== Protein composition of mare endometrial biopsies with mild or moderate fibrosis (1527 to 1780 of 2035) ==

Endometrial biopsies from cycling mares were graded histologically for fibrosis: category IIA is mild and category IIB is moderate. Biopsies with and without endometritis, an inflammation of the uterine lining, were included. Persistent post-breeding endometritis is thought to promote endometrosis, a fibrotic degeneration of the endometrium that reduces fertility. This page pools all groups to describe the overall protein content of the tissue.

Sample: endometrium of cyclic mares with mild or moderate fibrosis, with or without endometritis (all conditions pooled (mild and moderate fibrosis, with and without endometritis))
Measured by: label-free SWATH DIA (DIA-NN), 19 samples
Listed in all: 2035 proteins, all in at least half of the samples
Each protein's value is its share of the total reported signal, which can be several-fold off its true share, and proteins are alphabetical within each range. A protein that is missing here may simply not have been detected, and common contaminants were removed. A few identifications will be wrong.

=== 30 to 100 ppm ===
symbol,name
A0A3Q2L5E0,"Keratin, type I cytoskeletal 19"
ABCF1,ATP-binding cassette sub-family F member 1
ABI1,Abl interactor 1
ACAA1,Acetyl-CoA acyltransferase 1
AGL,Glycogen debranching enzyme
AHCYL1,Adenosylhomocysteinase like 1
AIF1,Allograft inflammatory factor 1
ALDH18A1,Delta-1-pyrroline-5-carboxylate synthase
ALDH4A1,
AMPH,
AP1G1,
AP3B1,AP-3 complex subunit beta
AP3M1,AP-3 complex subunit mu-1
APOB,Apolipoprotein B
ARFIP1,ADP ribosylation factor interacting protein 1
ARMT1,Sugar phosphate phosphatase
ASPN,Asporin
ATP2A3,Calcium-transporting ATPase
ATP6V1E2,ATPase H+ transporting V1 subunit E2
ATP6V1H,V-type proton ATPase subunit H
BTF3,Transcription factor BTF3
C2,Complement C2
C8A,Complement C8 alpha chain
CBX1,Chromobox 1
CD2BP2,CD2 antigen cytoplasmic tail-binding protein 2
CD74,Ia antigen-associated invariant chain
CHIT1,Chitotriosidase-1
CHMP4B,Charged multivesicular body protein 4B
CLIC6,Chloride intracellular channel protein
CLINT1,Clathrin interactor 1
CNBP,CCHC-type zinc finger nucleic acid binding protein
CNPY4,Canopy FGF signaling regulator 4
COG5,Conserved oligomeric Golgi complex subunit 5
COL3A1,Collagen type III alpha 1 chain
COMT,Catechol O-methyltransferase
COPS2,COP9 signalosome complex subunit 2
COX7A2,"Cytochrome c oxidase subunit 7A2, mitochondrial"
CSDE1,Cold shock domain-containing protein E1
CSRP2,Cysteine and glycine-rich protein 2
CSTF2,Cleavage stimulation factor subunit 2
CYP51A1,Lanosterol 14-alpha demethylase
CZIB,CXXC motif containing zinc binding protein
DAZAP1,DAZ-associated protein 1
DBN1,Drebrin
DCTN1,Dynactin subunit 1
DDX46,Probable ATP-dependent RNA helicase DDX46
DGKA,Diacylglycerol kinase
DLG1,Disks large homolog 1
DNAJA1,DnaJ heat shock protein family (Hsp40) member A1
DNAJA2,DnaJ homolog subfamily A member 2
DNAJB1,DnaJ heat shock protein family (Hsp40) member B1
DPP4,Dipeptidyl peptidase 4
DPT,Dermatopontin
DYNC1LI1,Dynein light intermediate chain
EBNA1BP2,EBNA1 binding protein 2
EFEMP1,EGF-containing fibulin-like extracellular matrix protein 1
EIF1AX,Eukaryotic translation initiation factor 4C
EIF3D,Eukaryotic translation initiation factor 3 subunit D
EIF3I,Eukaryotic translation initiation factor 3 subunit I
EIF5B,Eukaryotic translation initiation factor 5B
ENAH,Protein enabled homolog
EPX,Lactoperoxidase
ESYT2,Extended synaptotagmin-2
F7DGW8,Large ribosomal subunit protein eL38
FAM114A1,Family with sequence similarity 114 member A1
FAM120A,Family with sequence similarity 120 member A
FAM171B,Integrin alpha-V
FAM3C,FAM3 metabolism regulating signaling molecule C
FBLN5,Fibulin-5
FCGRT,IgG receptor FcRn large subunit p51
FNDC1,Fibronectin type III domain-containing protein 1
FXR1,RNA-binding protein FXR1
G3BP2,Ras GTPase-activating protein-binding protein 2
GALE,UDP-glucose 4-epimerase
GALNT7,Polypeptide N-acetylgalactosaminyltransferase
GBA1,Glucosylceramidase
GBE1,"1,4-alpha-glucan-branching enzyme"
GCSH,Glycine cleavage system H protein
GLA,Alpha-galactosidase
GLYR1,Cytokine-like nuclear factor N-PAC
GM2A,Ganglioside GM2 activator
GNAI1,Guanine nucleotide-binding protein G(i) subunit alpha-1
GNB2,G protein subunit beta 2
GNE,Bifunctional UDP-N-acetylglucosamine 2-epimerase/N-acetylmannosamine kinase
GNGT1,Guanine nucleotide-binding protein subunit gamma
GNS,N-acetylglucosamine-6-sulfatase
GORASP2,Golgi reassembly stacking protein 2
GPHN,Gephyrin
GRB2,Growth factor receptor-bound protein 2
GSPT1,G1 to S phase transition 1
GSS,Glutathione synthetase
GSTK1,Glutathione S-transferase kappa 1
GSTZ1,Maleylacetoacetate isomerase
GUK1,guanylate kinase
HAGH,"Hydroxyacylglutathione hydrolase, mitochondrial"
HEBP2,Heme-binding protein 2
HIPK2,non-specific serine/threonine protein kinase
HMOX2,Heme oxygenase 1
HYI,Putative hydroxypyruvate isomerase
IDH3A,"Isocitrate dehydrogenase [NAD] subunit, mitochondrial"
IFI30,Gamma-interferon-inducible lysosomal thiol reductase
ILVBL,2-hydroxyacyl-CoA lyase 2
IPO5,Importin-5
IPO7,Importin 7
IPO9,Importin 9
ISCA2,"Iron-sulfur cluster assembly 2 homolog, mitochondrial"
ISOC2,Isochorismatase domain containing 2
ITGA7,Integrin subunit alpha 7
IWS1,Protein IWS1 homolog
JPT2,Jupiter microtubule associated homolog 2
KIF13B,Kinesin family member 13B
KLC4,Kinesin light chain
KPNA4,Importin subunit alpha
KRT18,Keratin 18
KTN1,Kinectin 1
KYAT1,Kynurenine--oxoglutarate transaminase 1
LAMA4,Laminin subunit alpha-4
LARP1,"La ribonucleoprotein 1, translational regulator"
LGMN,legumain
LLGL2,LLGL scribble cell polarity complex component 2
LOC100049798,Ig-like domain-containing protein
LOC100050100,Lipocalin/cytosolic fatty-acid binding domain-containing protein
LOC100051065,Carboxylic ester hydrolase
LOC100052689,Peptidase S1 domain-containing protein
LOC100061763,Pregnancy zone protein
LOC100061787,Carbonyl reductase (NADPH)
LOC100147160,AIG1-type G domain-containing protein
LRG1,Leucine rich alpha-2-glycoprotein 1
LRPPRC,"Leucine-rich PPR motif-containing protein, mitochondrial"
MAMDC4,14 kDa phosphohistidine phosphatase
MAP1B,Microtubule associated protein 1B
MAT2B,Methionine adenosyltransferase 2 subunit beta
MCCC2,methylcrotonoyl-CoA carboxylase
MCEE,"Methylmalonyl-CoA epimerase, mitochondrial"
MMUT,"Methylmalonyl-CoA mutase, mitochondrial"
MTPN,Myotrophin
MX1,Interferon-induced GTP-binding protein Mx1
MYO6,Unconventional myosin-VI
NAPEPLD,N-acyl-phosphatidylethanolamine-hydrolyzing phospholipase D
NCAM1,Neural cell adhesion molecule 1
NCKAP1,Nck-associated protein 1
NDUFA10,"NADH dehydrogenase [ubiquinone] 1 alpha subcomplex subunit 10, mitochondrial"
NDUFS4,"NADH dehydrogenase [ubiquinone] iron-sulfur protein 4, mitochondrial"
NFYC,Nuclear transcription factor Y subunit gamma
NHERF1,Na(+)/H(+) exchange regulatory cofactor NHE-RF
NID1,Nidogen 1
NIT2,Omega-amidase NIT2
NME3,Nucleoside diphosphate kinase
NSDHL,"Sterol-4-alpha-carboxylate 3-dehydrogenase, decarboxylating"
NSF,Vesicle-fusing ATPase
NUDT3,diphosphoinositol-polyphosphate diphosphatase
NXN,Nucleoredoxin
OAT,Ornithine aminotransferase
P3H1,procollagen-proline 3-dioxygenase
PAF1,RNA polymerase II-associated factor 1 homolog
PALS2,"Protein associated with LIN7 2, MAGUK p55 family member"
PCK2,"Phosphoenolpyruvate carboxykinase [GTP], mitochondrial"
PDLIM4,PDZ and LIM domain 4
PDS5B,PDS5 cohesin associated factor B
PFDN5,Prefoldin subunit 5
PFKFB2,"6-phosphofructo-2-kinase/fructose-2,6-bisphosphatase 2"
PGP,Glycerol-3-phosphate phosphatase
PIGR,Polymeric immunoglobulin receptor
PIN1,Peptidyl-prolyl cis-trans isomerase
PLCB3,"1-phosphatidylinositol 4,5-bisphosphate phosphodiesterase"
PLCD1,Phosphoinositide phospholipase C
PLD3,5'-3' exonuclease PLD3
PLXNB2,Plexin-B2
PNPT1,"Polyribonucleotide nucleotidyltransferase 1, mitochondrial"
POFUT1,GDP-fucose protein O-fucosyltransferase 1
PON2,Paraoxonase
PPA2,inorganic diphosphatase
PPIH,Peptidyl-prolyl cis-trans isomerase
PPIL3,Peptidyl-prolyl cis-trans isomerase
PPP2R5D,Serine/threonine-protein phosphatase 2A 56 kDa regulatory subunit
PPP3CA,Serine/threonine-protein phosphatase
PPP4C,Serine/threonine-protein phosphatase
PRPF3,U4/U6 small nuclear ribonucleoprotein Prp3
PRPF38B,
PRPSAP2,Phosphoribosyl pyrophosphate synthase-associated protein 2
PSMB5,Proteasome subunit beta
PSMB8,Proteasome subunit beta
PSMB9,Proteasome subunit beta
PSMD8,26S proteasome non-ATPase regulatory subunit 8
PSMF1,Proteasome inhibitor PI31 subunit
PTK7,Protein tyrosine kinase 7 (inactive)
PTPN11,protein-tyrosine-phosphatase
PTPRC,Receptor-type tyrosine-protein phosphatase C
PXDN,Lactoperoxidase
PYCR1,Pyrroline-5-carboxylate reductase
RAB5A,"RAB5A, member RAS onco family"
RAB8A,
RAD21,RAD21 cohesin complex component
RALA,small monomeric GTPase
RAP2B,Ras-related protein Rap-2
RBM14,RNA-binding protein 14
RHOC,
RIGI,Antiviral innate immune response receptor RIG-I
RPA3,Replication protein A 14 kDa subunit
RPL28,Large ribosomal subunit protein eL28
RPS6KA3,non-specific serine/threonine protein kinase
SACM1L,Phosphatidylinositol-3-phosphatase SAC1
SAR1B,small monomeric GTPase
SCFD1,Sec1 family domain-containing protein 1
SCPEP1,Carboxypeptidase
SCRN2,Secernin-2
SEC13,Protein SEC13 homolog
SEC23IP,SEC23-interacting protein
SERPINB10,Serpin B10
SF3B6,Splicing factor 3B subunit 6
SFRP1,Secreted frizzled-related protein 1
SH3BGRL2,SH3 domain-binding glutamic acid-rich-like protein
SHMT2,Serine hydroxymethyltransferase
SNRPC,U1 small nuclear ribonucleoprotein C
SNTB2,Beta-2-syntrophin
SNX18,Sorting nexin
SORBS3,Vinexin
SPR,Sepiapterin reductase
SQOR,"Sulfide:quinone oxidoreductase, mitochondrial"
SRP72,Signal recognition particle subunit SRP72
SRPRA,Signal recognition particle receptor subunit alpha
SRSF5,Serine/arginine-rich splicing factor 5
STAG1,Cohesin subunit SA
STARD10,START domain-containing protein 10
SWAP70,Switch-associated protein 70
SYAP1,Synapse-associated protein 1
TECR,Very-long-chain enoyl-CoA reductase
THBS1,Thrombospondin-1
TJP1,Zona occludens protein 1
TMED4,Transmembrane p24 trafficking protein 4
TMED7,Transmembrane emp24 domain-containing protein 7
TMEM43,Transmembrane protein 43
TNKS1BP1,Tankyrase 1 binding protein 1
TP53BP1,TP53-binding protein 1
TPD52L1,TPD52 like 1
TPR,Nucleoprotein TPR
TSG101,Tumor susceptibility 101
TSNAX,Translin-associated protein X
TTN,Titin
UBTF,Nucleolar transcription factor 1
UCHL5,Ubiquitin carboxyl-terminal hydrolase
UFM1,
VARS1,Valine--tRNA ligase
VASP,Vasodilator-stimulated phosphoprotein
VCAM1,Vascular cell adhesion protein 1
WBP11,WW domain binding protein 11
XPO1,Exportin-1
XRCC5,X-ray repair cross-complementing protein 5

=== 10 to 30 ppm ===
gene name,description
CNPY3,Protein canopy homolog 3
CPXM1,Probable carboxypeptidase X1
HPF1,Histone PARylation factor 1
LOC100072739,Phosphatidylcholine transfer protein
MCM5,DNA replication licensing factor MCM5
VWF,von Willebrand factor